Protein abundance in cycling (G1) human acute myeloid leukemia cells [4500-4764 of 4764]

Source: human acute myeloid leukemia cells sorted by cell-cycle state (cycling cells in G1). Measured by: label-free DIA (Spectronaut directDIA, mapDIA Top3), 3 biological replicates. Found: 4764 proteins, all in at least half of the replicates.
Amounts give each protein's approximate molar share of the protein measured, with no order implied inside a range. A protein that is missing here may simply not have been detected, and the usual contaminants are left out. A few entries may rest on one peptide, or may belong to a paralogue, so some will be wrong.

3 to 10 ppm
Actin-related protein 8 (ACTR8) [Q9H981]
Aryl hydrocarbon receptor (AHR) [P35869]
A-kinase anchor protein 11 (AKAP11) [Q9UKA4]
Argininosuccinate lyase (ASL) [P04424]
Isoaspartyl peptidase/L-asparaginase (ASRGL1) [Q7L266]
Protein BANP (BANP) [Q8N9N5]
Polycomb complex protein BMI-1 (BMI1) [P35226]
Uncharacterized protein C1orf50 (C1orf50) [Q9BV19]
UPF0489 protein C5orf22 (C5orf22) [Q49AR2]
Carbonic anhydrase 3 (CA3) [P07451]
Splicing factor Cactin (CACTIN) [Q8WUQ7]
Caveolae-associated protein 2 (CAVIN2) [O95810]
CDC42 small effector protein 2 (CDC42SE2) [Q9NRR3]
Cyclin-dependent kinase 2-associated protein 1 (CDK2AP1) [O14519]
Centrosomal protein 43 (CEP43) [O95684]
MICOS complex subunit MIC25 (CHCHD6) [Q9BRQ6]
Rab proteins geranylgeranyltransferase component A 2 (CHML) [P26374]
Protein disulfide isomerase CRELD2 (CRELD2) [Q6UXH1]
DENN domain-containing protein 1A (DENND1A) [Q8TEH3]
Dehydrogenase/reductase SDR family member 13 (DHRS13) [Q6UX07]
Probable ATP-dependent RNA helicase DHX40 (DHX40) [Q8IX18]
Disks large-associated protein 4 (DLGAP4) [Q9Y2H0]
Distal membrane-arm assembly complex protein 1 (DMAC1) [Q96GE9]
Deoxyhypusine hydroxylase (DOHH) [Q9BU89]
D-aminoacyl-tRNA deacylase 2 (DTD2) [Q96FN9]
ER degradation-enhancing alpha-mannosidase-like protein 3 (EDEM3) [Q9BZQ6]
Eukaryotic translation initiation factor 4E transporter (EIF4ENIF1) [Q9NRA8]
Elongin-A (ELOA) [Q14241]
EGF domain-specific O-linked N-acetylglucosamine transferase (EOGT) [Q5NDL2]
FAST kinase domain-containing protein 2, mitochondrial (FASTKD2) [Q9NYY8]
F-BAR and double SH3 domains protein 1 (FCHSD1) [Q86WN1]
Adrenodoxin, mitochondrial (FDX1) [P10109]
GRIP and coiled-coil domain-containing protein 2 (GCC2) [Q8IWJ2]
Intron Large complex component GCFC2 (GCFC2) [P16383]
Glycerophosphodiester phosphodiesterase 1 (GDE1) [Q9NZC3]
Alpha-galactosidase A (GLA) [P06280]
G patch domain-containing protein 4 (GPATCH4) [Q5T3I0]
General transcription factor IIH subunit 2 (GTF2H2/GTF2H2C) [Q13888]
GTP-binding protein 10 (GTPBP10) [A4D1E9]
5-taurinomethyluridine-[tRNA] synthase subunit GTPB3, mitochondrial (GTPBP3) [Q969Y2]
Polyamine deacetylase HDAC10 (HDAC10) [Q969S8]
Hemogen (HEMGN) [Q9BXL5]
BLOC-2 complex member HPS6 (HPS6) [Q86YV9]
Probable gluconokinase (IDNK) [Q5T6J7]
Intraflagellar transport protein 140 homolog (IFT140) [Q96RY7]
Intraflagellar transport protein 74 homolog (IFT74) [Q96LB3]
Inositol polyphosphate 4-phosphatase type II (INPP4B) [O15327]
KN motif and ankyrin repeat domain-containing protein 2 (KANK2) [Q63ZY3]
KAT8 regulatory NSL complex subunit 3 (KANSL3) [Q9P2N6]
Kynurenine--oxoglutarate transaminase 1 (KYAT1) [Q16773]
Lethal(3)malignant brain tumor-like protein 3 (L3MBTL3) [Q96JM7]
Volume-regulated anion channel subunit LRRC8A (LRRC8A) [Q8IWT6]
MAP/microtubule affinity-regulating kinase 3 (MARK3) [P27448]
Methyl-CpG-binding domain protein 4 (MBD4) [O95243]
Mediator of RNA polymerase II transcription subunit 19 (MED19) [A0JLT2]
Mediator of RNA polymerase II transcription subunit 8 (MED8) [Q96G25]
MAX gene-associated protein (MGA) [Q8IWI9]
MICAL-like protein 2 (MICALL2) [Q8IY33]
MICOS complex subunit MIC13 (MICOS13) [Q5XKP0]
72 kDa type IV collagenase (MMP2) [P08253]
Phosphatidylinositol-3,5-bisphosphate 3-phosphatase MTMR6 (MTMR6) [Q9Y217]
Condensin-2 complex subunit G2 (NCAPG2) [Q86XI2]
NmrA-like family domain-containing protein 1 (NMRAL1) [Q9HBL8]
BOS complex subunit NOMO1 (NOMO1) [Q15155]
Histone-lysine N-methyltransferase NSD2 (NSD2) [O96028]
Non-structural maintenance of chromosomes element 1 homolog (NSMCE1) [Q8WV22]
Calcium release-activated calcium channel protein 1 (ORAI1) [Q96D31]
Origin recognition complex subunit 3 (ORC3) [Q9UBD5]
Oxysterol-binding protein-related protein 2 (OSBPL2) [Q9H1P3]
Protein mono-ADP-ribosyltransferase PARP10 (PARP10) [Q53GL7]
Protein pelota homolog (PELO) [Q9BRX2]
CDP-diacylglycerol--glycerol-3-phosphate 3-phosphatidyltransferase, mitochondrial (PGS1) [Q32NB8]
Phosphatase and actin regulator 4 (PHACTR4) [Q8IZ21]
Phosphatidylinositol 4-kinase alpha (PI4KA) [P42356]
Phosphatidylinositol 4-kinase beta (PI4KB) [Q9UBF8]
PIN2/TERF1-interacting telomerase inhibitor 1 (PINX1) [Q96BK5]
Lysosomal phospholipase A and acyltransferase (PLA2G15) [Q8NCC3]
DNA polymerase epsilon catalytic subunit A (POLE) [Q07864]
Ribonuclease P protein subunit p29 (POP4) [O95707]
Phosphoribosyltransferase domain-containing protein 1 (PRTFDC1) [Q9NRG1]
Proteasome assembly chaperone 3 (PSMG3) [Q9BT73]
Q6ZMK1
Cell cycle checkpoint protein RAD17 (RAD17) [O75943]
Retinoblastoma-like protein 2 (RBL2) [Q08999]
All-trans-retinol 13,14-reductase (RETSAT) [Q6NUM9]
Rho family-interacting cell polarization regulator 1 (RIPOR1) [Q6ZS17]
Serine/Arginine-related protein 53 (RSRC1) [Q96IZ7]
Protein SCAI (SCAI) [Q8N9R8]
Short coiled-coil protein (SCOC) [Q9UIL1]
Histone-lysine N-methyltransferase SETD2 (SETD2) [Q9BYW2]
SHC-transforming protein 1 (SHC1) [P29353]
Suppressor of IKBKE 1 (SIKE1) [Q9BRV8]
Smad nuclear-interacting protein 1 (SNIP1) [Q8TAD8]
Serine/threonine-protein kinase 24 (STK24) [Q9Y6E0]
Syntaxin-10 (STX10) [O60499]
Suppressor of fused homolog (SUFU) [Q9UMX1]
Transcriptional adapter 3 (TADA3) [O75528]
Transcription initiation factor TFIID subunit 3 (TAF3) [Q5VWG9]
TBC domain-containing protein kinase-like protein (TBCK) [Q8TEA7]
TATA box-binding protein-like 1 (TBPL1) [P62380]
Transcription elongation factor, mitochondrial (TEFM) [Q96QE5]
Peroxynitrite isomerase THAP4 (THAP4) [Q8WY91]
Transmembrane protein 41B (TMEM41B) [Q5BJD5]
Tumor necrosis factor alpha-induced protein 2 (TNFAIP2) [Q03169]
Transportin-2 (TNPO2) [O14787]
Trinucleotide repeat-containing gene 6B protein (TNRC6B) [Q9UPQ9]
E3 ubiquitin-protein ligase TRIM38 (TRIM38) [O00635]
tRNA (guanine(10)-N(2))-methyltransferase TRMT11 (TRMT11) [Q7Z4G4]
NEDD8-conjugating enzyme UBE2F (UBE2F) [Q969M7]
Upstream stimulatory factor 2 (USF2) [Q15853]
Vacuolar protein sorting-associated protein 53 homolog (VPS53) [Q5VIR6]
V-type immunoglobulin domain-containing suppressor of T-cell activation (VSIR) [Q9H7M9]
WD repeat-containing protein 13 (WDR13) [Q9H1Z4]
Wilms tumor protein (WT1) [P19544]
Zinc finger C3H1 domain-containing protein (ZFC3H1) [O60293]
Zinc finger CCCH-type with G patch domain-containing protein (ZGPAT) [Q8N5A5]
Zinc finger protein 316 (ZNF316) [A6NFI3]
Zinc finger protein 395 (ZNF395) [Q9H8N7]
E3 SUMO-protein ligase ZNF451 (ZNF451) [Q9Y4E5]
Zinc finger protein 592 (ZNF592) [Q92610]

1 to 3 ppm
Probable inactive tRNA-specific adenosine deaminase-like protein 3 (ADAT3) [Q96EY9]
AF4/FMR2 family member 4 (AFF4) [Q9UHB7]
A-kinase anchor protein 1, mitochondrial (AKAP1) [Q92667]
Anaphase-promoting complex subunit 2 (ANAPC2) [Q9UJX6]
Anaphase-promoting complex subunit 5 (ANAPC5) [Q9UJX4]
Ankyrin repeat domain-containing protein 49 (ANKRD49) [Q8WVL7]
Rho GTPase-activating protein 35 (ARHGAP35) [Q9NRY4]
ARL14 effector protein (ARL14EP) [Q8N8R7]
Armadillo-like helical domain-containing protein 3 (ARMH3) [Q5T2E6]
Aryl hydrocarbon receptor nuclear translocator (ARNT) [P27540]
Arylsulfatase D (ARSD) [P51689]
Histone chaperone ASF1B (ASF1B) [Q9NVP2]
Serine/threonine-protein kinase ATR (ATR) [Q13535]
RecQ-like DNA helicase BLM (BLM) [P54132]
Bridge-like lipid transfer protein family member 3B (BLTP3B) [A0JNW5]
Peregrin (BRPF1) [P55201]
Uncharacterized protein C19orf47 (C19orf47) [Q8N9M1]
Calpain-2 catalytic subunit (CAPN2) [P17655]
Caspase recruitment domain-containing protein 11 (CARD11) [Q9BXL7]
Caspase recruitment domain-containing protein 6 (CARD6) [Q9BX69]
Protein CASC3 (CASC3) [O15234]
E3 SUMO-protein ligase CBX4 (CBX4) [O00257]
G1/S-specific cyclin-D3 (CCND3) [P30281]
Cyclin-T1 (CCNT1) [O60563]
Centromere protein L (CENPL) [Q8N0S6]
Chloride channel CLIC-like protein 1 (CLCC1) [Q96S66]
Protein CLEC16A (CLEC16A) [Q2KHT3]
Conserved oligomeric Golgi complex subunit 2 (COG2) [Q14746]
DDB1- and CUL4-associated factor 16 (DCAF16) [Q9NXF7]
ATP-dependent DNA helicase DDX31 (DDX31) [Q9H8H2]
Endoribonuclease Dicer (DICER1) [Q9UPY3]
2-(3-amino-3-carboxypropyl)histidine synthase subunit 1 (DPH1) [Q9BZG8]
EH domain-binding protein 1-like protein 1 (EHBP1L1) [Q8N3D4]
ETS-related transcription factor Elf-2 (ELF2) [Q15723]
Enhancer of polycomb homolog 1 (EPC1) [Q9H2F5]
Ectopic P granules protein 5 homolog (EPG5) [Q9HCE0]
DNA excision repair protein ERCC-1 (ERCC1) [P07992]
Exonuclease 3'-5' domain-containing protein 2 (EXD2) [Q9NVH0]
Protein phosphatase EYA3 (EYA3) [Q99504]
F-box only protein 3 (FBXO3) [Q9UK99]
F-box only protein 6 (FBXO6) [Q9NRD1]
Polyphosphoinositide phosphatase (FIG4) [Q92562]
Fos-related antigen 2 (FOSL2) [P15408]
Forkhead box protein J2 (FOXJ2) [Q9P0K8]
GRB2-associated-binding protein 1 (GAB1) [Q13480]
Nucleolar GTP-binding protein 2 (GNL2) [Q13823]
Golgin subfamily A member 5 (GOLGA5) [Q8TBA6]
Golgi integral membrane protein 4 (GOLIM4) [O00461]
GON-4-like protein (GON4L) [Q3T8J9]
Golgi SNAP receptor complex member 2 (GOSR2) [O14653]
General transcription factor IIH subunit 1 (GTF2H1) [P32780]
Histone deacetylase 7 (HDAC7) [Q8WUI4]
HIG1 domain family member 2A, mitochondrial (HIGD2A) [Q9BW72]
Intercellular adhesion molecule 2 (ICAM2) [P13598]
Lysine-specific demethylase 5A (KDM5A) [P29375]
KICSTOR complex protein kaptin (KPTN) [Q9Y664]
Protein KRI1 homolog (KRI1) [Q8N9T8]
Protein lin-37 homolog (LIN37) [Q96GY3]
Mitochondrial assembly of ribosomal large subunit protein 1 (MALSU1) [Q96EH3]
MAP7 domain-containing protein 3 (MAP7D3) [Q8IWC1]
Myc-associated zinc finger protein (MAZ) [P56270]
MIF4G domain-containing protein (MIF4GD) [A9UHW6]
CDK-activating kinase assembly factor MAT1 (MNAT1) [P51948]
MSL complex subunit 3 (MSL3) [Q8N5Y2]
Translation initiation factor IF-3, mitochondrial (MTIF3) [Q9H2K0]
Myosin-1 (MYH1) [P12882]
Nuclear receptor coactivator 2 (NCOA2) [Q15596]
Nuclear receptor coactivator 7 (NCOA7) [Q8NI08]
Nuclear receptor subfamily 2 group C member 1 (NR2C1) [P13056]
Nuclear receptor 2C2-associated protein (NR2C2AP) [Q86WQ0]
Nuclear exosome regulator NRDE2 (NRDE2) [Q9H7Z3]
E3 SUMO-protein ligase NSE2 (NSMCE2) [Q96MF7]
Nucleotide triphosphate diphosphatase NUDT15 (NUDT15) [Q9NV35]
Protein OS-9 (OS9) [Q13438]
S-geranylgeranyl-glutathione receptor P2RY8 (P2RY8) [Q86VZ1]
Phosphatidylinositol N-acetylglucosaminyltransferase subunit Q (PIGQ) [Q9BRB3]
Phosphatidylinositol 4,5-bisphosphate 3-kinase catalytic subunit alpha isoform (PIK3CA) [P42336]
Plexin-C1 (PLXNC1) [O60486]
DNA-directed RNA polymerase II subunit GRINL1A (POLR2M) [P0CAP2]
DNA-directed RNA polymerase III subunit RPC7-like (POLR3GL) [Q9BT43]
Liprin-alpha-1 (PPFIA1) [Q13136]
Histone-lysine N-methyltransferase PRDM16 (PRDM16) [Q9HAZ2]
Tyrosine-protein phosphatase non-receptor type 18 (PTPN18) [Q99952]
RING finger and CHY zinc finger domain-containing protein 1 (RCHY1) [Q96PM5]
ATP-dependent DNA helicase Q5 (RECQL5) [O94762]
Rapamycin-insensitive companion of mTOR (RICTOR) [Q6R327]
RAD50-interacting protein 1 (RINT1) [Q6NUQ1]
2-5A-dependent ribonuclease (RNASEL) [Q05823]
E3 ubiquitin-protein ligase RNF169 (RNF169) [Q8NCN4]
Ribosomal protein eL22-like (RPL22L1) [Q6P5R6]
RWD domain-containing protein 1 (RWDD1) [Q9H446]
Semaphorin-4D (SEMA4D) [Q92854]
Solute carrier family 12 member 7 (SLC12A7) [Q9Y666]
Long-chain fatty acid transport protein 4 (SLC27A4) [Q6P1M0]
Zinc transporter ZIP9 (SLC39A9) [Q9NUM3]
Serine/threonine-protein kinase SMG1 (SMG1) [Q96Q15]
Telomerase-binding protein EST1A (SMG6) [Q86US8]
Small integral membrane protein 12 (SMIM12) [Q96EX1]
Sphingomyelin phosphodiesterase 2 (SMPD2) [O60906]
Son of sevenless homolog 1 (SOS1) [Q07889]
Transcription factor Sp2 (SP2) [Q02086]
Steroid receptor RNA activator 1 (SRA1) [Q9HD15]
Polyprenal reductase (SRD5A3) [Q9H8P0]
SS18-like protein 2 (SS18L2) [Q9UHA2]
Protein phosphatase Slingshot homolog 2 (SSH2) [Q76I76]
Signal-transducing adaptor protein 1 (STAP1) [Q9ULZ2]
Small ubiquitin-related modifier 2 (SUMO2) [P61956]
Synaptotagmin-like protein 4 (SYTL4) [Q96C24]
KICSTOR complex protein SZT2 (SZT2) [Q5T011]
TGF-beta-activated kinase 1 and MAP3K7-binding protein 2 (TAB2) [Q9NYJ8]
Transcription factor Dp-2 (TFDP2) [Q14188]
Mitochondrial import inner membrane translocase subunit Tim21 (TIMM21) [Q9BVV7]
Tight junction protein 2 (TJP2) [Q9UDY2]
Transmembrane and coiled-coil domain-containing protein 4 (TMCO4) [Q5TGY1]
Tumor necrosis factor receptor superfamily member 10B (TNFRSF10B) [O14763]
DNA topoisomerase 3-beta-1 (TOP3B) [O95985]
Torsin-1A-interacting protein 2 (TOR1AIP2) [Q8NFQ8]
tRNA methyltransferase 10 homolog A (TRMT10A) [Q8TBZ6]
Zinc finger transcription factor Trps1 (TRPS1) [Q9UHF7]
Transient receptor potential cation channel subfamily V member 2 (TRPV2) [Q9Y5S1]
Hamartin (TSC1) [Q92574]
Gamma-taxilin (TXLNG) [Q9NUQ3]
Ubiquitin-associated and SH3 domain-containing protein B (UBASH3B) [Q8TF42]
tRNA (34-2'-O)-methyltransferase regulator WDR6 (WDR6) [Q9NNW5]
Telomerase Cajal body protein 1 (WRAP53) [Q9BUR4]
Xyloside xylosyltransferase 1 (XXYLT1) [Q8NBI6]
Zinc finger and BTB domain-containing protein 1 (ZBTB1) [Q9Y2K1]
Zinc finger E-box-binding homeobox 1 (ZEB1) [P37275]
Zinc finger MYND domain-containing protein 11 (ZMYND11) [Q15326]
Zinc finger protein 131 (ZNF131) [P52739]
Zinc finger protein OZF (ZNF146) [Q15072]
Zinc finger protein 292 (ZNF292) [O60281]

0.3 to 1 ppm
Transcription factor E4F1 (E4F1) [Q66K89]
H2.0-like homeobox protein (HLX) [Q14774]
La-related protein 4 (LARP4) [Q71RC2]
Mitogen-activated protein kinase kinase kinase 1 (MAP3K1) [Q13233]
Uncharacterized protein NKAPD1 (NKAPD1) [Q6ZUT1]
Proline and serine-rich protein 2 (PROSER2) [Q86WR7]
Protein Smaug homolog 2 (SAMD4B) [Q5PRF9]
Plasminogen activator inhibitor 2 (SERPINB2) [P05120]
Sp110 nuclear body protein (SP110) [Q9HB58]
Kinetochore protein Spc25 (SPC25) [Q9HBM1]
Spindle and centriole-associated protein 1 (SPICE1) [Q8N0Z3]
YY1-associated factor 2 (YAF2) [Q8IY57]
Abscission/NoCut checkpoint regulator (ZFYVE19) [Q96K21]